**C07D10.5 – PAP-associated domain-containing protein in Caenorhabditis elegans [Q17780]**

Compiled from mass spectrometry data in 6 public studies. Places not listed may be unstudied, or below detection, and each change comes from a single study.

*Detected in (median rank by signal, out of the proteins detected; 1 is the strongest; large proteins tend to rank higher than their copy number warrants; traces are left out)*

whole organism	rank 2900 of 5100 (2 studies, 2400 to 3400)

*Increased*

day 6 vs day 0, wild type — insoluble protein aggregates from Caenorhabditis elegans — quantified only in wt D6 (n=3)
day 15 vs day 1 of adulthood, wild type — whole adult C. elegans worms — 3.3-fold (n=4)

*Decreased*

UV-B (60 mJ/cm2, 6 h) vs mock treatment — whole L1 larvae of Caenorhabditis elegans (wild type N2) — 1.7-fold (n=5)

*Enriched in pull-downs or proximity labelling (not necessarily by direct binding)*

GFP-CMTR-1 pull-down vs control beads — anti-GFP nanobody pull-downs from embryo extracts of C. elegans expressing GFP-3xFLAG-CMTR-1 — quantified only in GFP-CMTR-1 IP (n=4)